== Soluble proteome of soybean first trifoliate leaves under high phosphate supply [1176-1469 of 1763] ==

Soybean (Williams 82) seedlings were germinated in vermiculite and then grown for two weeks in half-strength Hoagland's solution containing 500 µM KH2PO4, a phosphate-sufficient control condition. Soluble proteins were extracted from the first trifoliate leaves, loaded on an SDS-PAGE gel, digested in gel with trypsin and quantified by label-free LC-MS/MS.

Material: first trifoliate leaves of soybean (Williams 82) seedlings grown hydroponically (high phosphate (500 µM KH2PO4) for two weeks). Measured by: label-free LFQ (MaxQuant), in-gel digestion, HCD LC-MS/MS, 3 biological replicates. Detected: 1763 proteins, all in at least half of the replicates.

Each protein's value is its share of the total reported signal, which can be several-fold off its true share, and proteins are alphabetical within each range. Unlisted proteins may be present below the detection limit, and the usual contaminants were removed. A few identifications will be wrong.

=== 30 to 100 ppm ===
A0A0R0F1L5 – Tropinone reductase I
A0A0R0HG02 – NAD(P)-binding domain-containing protein
A0A0R0HZ75 – ATP-dependent Clp protease proteolytic subunit
A0A0R0I6U8 – cysteine--tRNA ligase
A0A0R0I7G4 – CobW C-terminal domain-containing protein
A0A0R0J299 – Protein TRIGALACTOSYLDIACYLGLYCEROL 4, chloroplastic
A0A0R0J9Y0 – Vesicle-fusing ATPase
A0A0R0JBY6 – Uncharacterized protein
A0A0R0KJF0 – Methylenetetrahydrofolate reductase
A0A0R4J2N2 – fumarate hydratase
ACPD – Stearoyl-[acyl-carrier-protein] 9-desaturase, chloroplastic
AOX3 – Alternative oxidase 3, mitochondrial
B3TDK9 – Lipoxygenase
C6SVI7 – Embryo-specific protein ATS3B
C6SXK8 – Basic blue protein
C6SXR8 – MD-2-related lipid-recognition domain-containing protein
C6T142 – Small ubiquitin-related modifier
C6T2H2 – 40S ribosomal protein S7
C6T569 – Uncharacterized protein
C6T8F0 – Glutamine synthetase
C6T8Y4 – Ferredoxin--NADP reductase, chloroplastic
C6TFT8 – Annexin
C6THU0 – AB hydrolase-1 domain-containing protein
C6TJX8 – RRM domain-containing protein
CDC48 – Cell division cycle protein 48 homolog
ChlH1 – Chloroplast magnesium chelatase H subunit
CYN – Cyanate hydratase
CYP58 – PPIase cyclophilin-type domain-containing protein
CYP73A11 – Trans-cinnamate 4-monooxygenase
GF14B – 14-3-3-like protein B
GLXI – Lactoylglutathione lyase
GLYMA_01G106900 – Uncharacterized protein
GLYMA_01G211700 – EF-hand domain-containing protein
GLYMA_02G002300 – Ribosomal protein eL8/eL30/eS12/Gadd45 domain-containing protein
GLYMA_02G133900 – Alpha/beta hydrolase fold-3 domain-containing protein
GLYMA_02G302500 – Histidine kinase/HSP90-like ATPase domain-containing protein
GLYMA_02G303000 – Fructose-bisphosphate aldolase
GLYMA_05G001100 – Large ribosomal subunit protein uL22c
GLYMA_05G114900 – Elongation factor 1-alpha
GLYMA_05G219400 – ER-binding immunoglobulin protein BiP4
GLYMA_06G156400 – RCC1-like domain-containing protein
GLYMA_07G059800 – Glyoxylate/succinic semialdehyde reductase 1
GLYMA_07G092900 – 40S ribosomal protein S7
GLYMA_07G115500 – Patatin
GLYMA_07G211100 – Alpha/beta hydrolase fold-3 domain-containing protein
GLYMA_09G076900 – (S)-ureidoglycine aminohydrolase cupin domain-containing protein
GLYMA_09G134500 – C2 domain-containing protein
GLYMA_10G058500 – RRM domain-containing protein
GLYMA_10G102900 – arginine--tRNA ligase
GLYMA_10G104100 – FAD-binding PCMH-type domain-containing protein
GLYMA_11G002400 – Small ribosomal subunit protein uS10 domain-containing protein
GLYMA_11G078100 – 26S proteasome non-ATPase regulatory subunit 4 homolog
GLYMA_11G213000 – Glutamate decarboxylase
GLYMA_11G222100 – Thylakoid lumenal 15 kDa protein 1, chloroplastic
GLYMA_12G151400 – Thioredoxin domain-containing protein
GLYMA_13G072300 – Uncharacterized protein
GLYMA_13G169000 – Uncharacterized protein
GLYMA_13G169500 – peptidylprolyl isomerase
GLYMA_13G255900 – Glutamine amidotransferase domain-containing protein
GLYMA_15G202300 – Peptidyl-prolyl cis-trans isomerase
GLYMA_15G209000 – Large ribosomal subunit protein uL13c
GLYMA_15G242900 – Chalcone-flavonone isomerase family protein
GLYMA_16G130900 – Serine protease EDA2
GLYMA_17G109500 – Uncharacterized protein
GLYMA_17G126700 – MI domain-containing protein
GLYMA_17G243600 – Succinate dehydrogenase subunit 5, mitochondrial
GLYMA_17G254900 – Cysteine proteinase
GLYMA_18G055300 – Peroxidase
GLYMA_18G257700 – Aldose 1-epimerase
GLYMA_19G250200 – GDSL esterase/lipase
GLYMA_20G150900 – DUF3700 domain-containing protein
GmIF7MaT – Malonyl-CoA:isoflavone 7-O-glucoside-6-O-malonyltransferase
HB1 – Anaerobic nitrite reductase Hb1
I1J992 – CBS domain-containing protein
I1JCZ8 – Cytochrome b-c1 complex subunit Rieske, mitochondrial
I1JJI4 – Proteasome subunit beta
I1JM68 – Peptidylprolyl isomerase
I1JQD9 – Eukaryotic translation initiation factor 3 subunit C
I1JQY5 – Pectin acetylesterase
I1JRF8 – Glutathione synthetase
I1JRV3 – VDE lipocalin domain-containing protein
I1JV71 – argininosuccinate lyase
I1K0W3 – Lil3 protein
I1K526 – demethylphylloquinone reductase
I1K5F5 – C2 NT-type domain-containing protein
I1K6S4 – Acyl carrier protein
I1K7Z3 – Protein TIC 22, chloroplastic
I1KA75 – Aminotransferase class I/classII large domain-containing protein
I1KIS3 – Aldehyde dehydrogenase 1
I1KL66 – methylmalonate-semialdehyde dehydrogenase (CoA acylating)
I1KNT2 – Amine oxidase domain-containing protein
I1KRP2 – Transmembrane 9 superfamily member
I1L173 – AAA+ ATPase domain-containing protein
I1L3R0 – ABC transporter domain-containing protein
I1L4F4 – Fe-S cluster assembly factor HCF101, chloroplastic
I1L6A1 – W2 domain-containing protein
I1L9G9 – 40S ribosomal protein S17
I1LAA7 – HP domain-containing protein
I1LBB9 – Lipoxygenase
I1LBC8 – Mitochondrial Rho GTPase
I1LDP9 – 60S ribosomal protein L36
I1LGM5 – Thylakoid lumenal protein TL20.3, chloroplastic
I1LHV3 – Uncharacterized protein
I1LJL8 – Peptidylprolyl isomerase
I1LKW7 – UDP-glucuronate decarboxylase
I1LL25 – RuBisCO large subunit-binding protein subunit alpha, chloroplastic
I1LLZ2 – 26S proteasome regulatory subunit 6B homolog
I1LMP5 – Eukaryotic translation initiation factor 3 subunit F
I1LMR2 – SGNH hydrolase-type esterase domain-containing protein
I1LMU3 – S1 motif domain-containing protein
I1LT59 – Nucleoid-associated protein
I1LV18 – Probable bifunctional methylthioribulose-1-phosphate dehydratase/enolase-phosphatase E1
I1LWD6 – Alpha-dioxygenase 1
I1M290 – KOW domain-containing protein
I1M4L7 – Beta-galactosidase
I1M8K7 – MPN domain-containing protein
I1M9R6 – Protein kinase domain-containing protein
I1MB25 – Serine hydroxymethyltransferase
I1MC28 – Uncharacterized protein
I1MCK2 – Aminotransferase class I/classII large domain-containing protein
I1MGL7 – ABC-type xenobiotic transporter
I1MH06 – Gelsolin-like domain-containing protein
I1MHY5 – Transmembrane protein
I1MIB4 – Uncharacterized protein
I1MJE1 – Succinate-semialdehyde dehydrogenase
I1MKM9 – DUF2996 domain-containing protein
I1MMF4 – Plastidal glycolate/glycerate translocator 1, chloroplastic
I1MNL7 – Carboxypeptidase
I1MQ32 – Enoyl reductase (ER) domain-containing protein
I1MQ76 – Iron-binding zinc finger CDGSH type domain-containing protein
I1MUT2 – STI1 domain-containing protein
I1MWC4 – L-arabinokinase
I1N344 – GDP-L-fucose synthase
I1N7F1 – Rubisco LSMT substrate-binding domain-containing protein
I1N7R4 – 30S ribosomal protein S21, chloroplastic
I1N8N5 – PsbP C-terminal domain-containing protein
I1NF54 – anthranilate synthase
I1NFD0 – ACT domain-containing protein ACR
I1NGA6 – Thiamine thiazole synthase, chloroplastic
I1NGB7 – WPP domain-containing protein
I1NIP8 – NAD-dependent epimerase/dehydratase domain-containing protein
K7K3R6 – arginase
K7KWM1 – CpSecY
K7L2W0 – RRM domain-containing protein
K7LI85 – Amine oxidase
K7LMK6 – Long-chain-fatty-acid--CoA ligase
K7LNL2 – Aconitate hydratase
K7LNQ6 – Thioredoxin reductase
K7M052 – Sucrose-phosphate synthase
K7M8Y4 – Coatomer subunit beta
K7MJ53 – Cyanobacteria-specific protein
K7MKQ2 – Pantothenate kinase 2
K7MV98 – Eukaryotic translation initiation factor 3 subunit H
K7MY09 – RRM domain-containing protein
K7MYR3 – Suppressor of forked domain-containing protein
LEA-2 – Late-embryogenesis abundant protein 2
LOC100306108 – Uncharacterized protein
LOC100306111 – NADH-ubiquinone oxidoreductase 21kDa subunit N-terminal domain-containing protein
LOC100306201 – Bet v I/Major latex protein domain-containing protein
LOC100306219 – Rubredoxin-like domain-containing protein
LOC100306662 – Uncharacterized protein
LOC100526984 – Uncharacterized protein
LOC100776354 – 40S ribosomal protein S27
LOC100776622 – Glutamyl-tRNA(Gln) amidotransferase subunit A, chloroplastic/mitochondrial
LOC100777262 – Alpha/beta hydrolase fold-3 domain-containing protein
LOC100777928 – Uncharacterized protein
LOC100778071 – Uncharacterized protein
LOC100778257 – 2-hydroxyacyl-CoA lyase
LOC100778569 – Large ribosomal subunit protein uL18c
LOC100779987 – Ketose-bisphosphate aldolase class-II family protein
LOC100780001 – Plastid lipid-associated protein/fibrillin conserved domain-containing protein
LOC100780325 – Uncharacterized protein
LOC100781250 – Pyruvate dehydrogenase E1 component subunit alpha
LOC100781643 – RmlD-like substrate binding domain-containing protein
LOC100781680 – 2-oxoglutarate dehydrogenase, mitochondrial
LOC100782001 – Succinate--CoA ligase
LOC100783761 – Glycosyltransferase
LOC100784480 – Peptidase S9 prolyl oligopeptidase catalytic domain-containing protein
LOC100789296 – MI domain-containing protein
LOC100789764 – Phospho-2-dehydro-3-deoxyheptonate aldolase
LOC100790270 – Mitochondrial outer membrane protein porin 6
LOC100791274 – Enoyl reductase (ER) domain-containing protein
LOC100791278 – NAD(P)-binding domain-containing protein
LOC100791779 – Cytochrome b5 heme-binding domain-containing protein
LOC100793645 – GDSL esterase/lipase APG
LOC100793768 – Probable quinone oxidoreductase
LOC100794691 – Complex III subunit II
LOC100795716 – GDSL esterase/lipase APG
LOC100796669 – S-formylglutathione hydrolase
LOC100798197 – Large ribosomal subunit protein uL15/eL18 domain-containing protein
LOC100798346 – dynamin GTPase
LOC100799124 – RRM domain-containing protein
LOC100799603 – ATP synthase subunit delta', mitochondrial
LOC100800397 – Sucrose-phosphatase
LOC100802854 – Proteasome subunit alpha type
LOC100804064 – asparagine--tRNA ligase
LOC100805018 – acyl-CoA hydrolase
LOC100805096 – Phosphatidylinositol-specific phospholipase C X domain-containing protein
LOC100805725 – Alpha-N-acetylglucosaminidase
LOC100806025 – ABC transporter domain-containing protein
LOC100806082 – serine--tRNA ligase
LOC100806292 – RRM domain-containing protein
LOC100806720 – Cullin-associated NEDD8-dissociated protein 1
LOC100809242 – Heme-binding protein 2-like
LOC100809400 – NADP-dependent oxidoreductase domain-containing protein
LOC100809534 – Ribonuclease
LOC100810117 – Glycosyltransferase
LOC100810595 – Calnexin homolog
LOC100810662 – Uncharacterized protein
LOC100811267 – RRM domain-containing protein
LOC100812558 – Amine oxidase domain-containing protein
LOC100812717 – soluble epoxide hydrolase
LOC100813940 – Protein transport protein SEC23
LOC100814766 – FAS1 domain-containing protein
LOC100815146 – Glycosyltransferase
LOC100815810 – signal peptidase I
LOC100816306 – PdxS/SNZ N-terminal domain-containing protein
LOC100817263 – Dirigent protein
LOC100817530 – sulfate adenylyltransferase
LOC100819151 – Isocitrate dehydrogenase
LOC100819224 – ATP synthase delta chain, chloroplastic
LOC102670317 – NADP-dependent oxidoreductase domain-containing protein
PDS1 – 15-cis-phytoene desaturase, chloroplastic/chromoplastic
Q5K6N6 – Mitogen-activated protein kinase
Q8W1A0 – Cysteine synthase
rpl14 – Large ribosomal subunit protein uL14c
RPS11 – Small ribosomal subunit protein uS17
rps18 – Small ribosomal subunit protein bS18c
RPS6 – 40S ribosomal protein S6
SNAP18 – Alpha-SNAP protein
WIN – Wound-induced protein

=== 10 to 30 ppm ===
A0A0R0G721 – FAD-binding PCMH-type domain-containing protein
A0A0R0HTS2 – PsbP C-terminal domain-containing protein
A0A0R4J3Q2 – EF-hand domain-containing protein
C6SX42 – Glutaredoxin domain-containing protein
C6TCB9 – Protein kinase Pti1
C6TLD4 – Peptidylprolyl isomerase
CHI3/CHI2-A – Chalcone--flavanone isomerase 3
GLYMA_01G241000 – Cysteine-rich receptor-like protein kinase
GLYMA_03G131100 – NAD-dependent epimerase/dehydratase domain-containing protein
GLYMA_04G226400 – Band 7 domain-containing protein
GLYMA_05G181400 – Peptidylprolyl isomerase
GLYMA_06G118500 – chalcone synthase
GLYMA_08G061200 – NAD(P)H dehydrogenase (quinone)
GLYMA_08G111000 – Beta-galactosidase
GLYMA_08G154300 – PsbP C-terminal domain-containing protein
GLYMA_08G179600 – Peroxidase
GLYMA_09G154000 – Damage-control phosphatase ARMT1-like metal-binding domain-containing protein
GLYMA_09G160400 – Alpha-galactosidase
GLYMA_09G262800 – (+)-neomenthol dehydrogenase
GLYMA_10G000900 – Photosynthetic NDH subunit of subcomplex B 5, chloroplastic
GLYMA_12G038800 – Chloroplast stromal protein BFA3
GLYMA_14G050900 – GDSL esterase/lipase
GLYMA_15G267100 – 40S ribosomal protein SA
GLYMA_16G036100 – polyribonucleotide nucleotidyltransferase
GLYMA_19G067800 – HIT domain-containing protein
GLYMA_20G161200 – Short-chain dehydrogenase TIC 32, chloroplastic
GLYMA_20G191900 – Acyl-CoA-binding domain-containing protein
I1J818 – DUF1995 domain-containing protein
I1K675 – Uncharacterized protein
I1K6J2 – Glutamate--cysteine ligase
I1K925 – acetylglutamate kinase
I1KCL8 – Protein EDS1-like
I1KPN2 – Importin N-terminal domain-containing protein
I1KQJ7 – Uncharacterized protein
I1KVS6 – D-3-phosphoglycerate dehydrogenase
I1KXT6 – Methyltransferase
I1LIG6 – ABC transporter E family member 2
I1LV68 – Uroporphyrinogen decarboxylase
I1M005 – Formate dehydrogenase, mitochondrial
I1M229 – Eukaryotic translation initiation factor 3 subunit D
I1M7B9 – T-complex protein 1 subunit eta
I1MC85 – O-fucosyltransferase family protein
I1MDY5 – dihydropyrimidinase
I1N1W7 – mitochondrial processing peptidase
K7K9U4 – Plant heme peroxidase family profile domain-containing protein
K7N0I2 – N-acyl-aliphatic-L-amino acid amidohydrolase
LOC100194421 – Protein SGT1 homolog
LOC100305741 – Large ribosomal subunit protein uL29c
LOC100780529 – Transmembrane 9 superfamily member
LOC100787940 – Carboxypeptidase
LOC100793620 – fructose-bisphosphatase
LOC100797897 – UDP-glucose:glycoprotein glucosyltransferase
LOC100799642 – Glycoside hydrolase family 19 catalytic domain-containing protein
LOC100802974 – ADP/ATP translocase
LOC100803493 – Apoptosis inhibitor 5
LOC100807911 – Leucine aminopeptidase
LOC100808248 – Sialate O-acetylesterase domain-containing protein
LOC100814891 – Clp R domain-containing protein
LOC100817168 – Probable glucan 1,3-alpha-glucosidase
LOC100818233 – Osmotin-like protein
LOC100819533 – arginine--tRNA ligase
PR1-7 – Pathosis-related protein 1
SOD1 – Superoxide dismutase [Cu-Zn]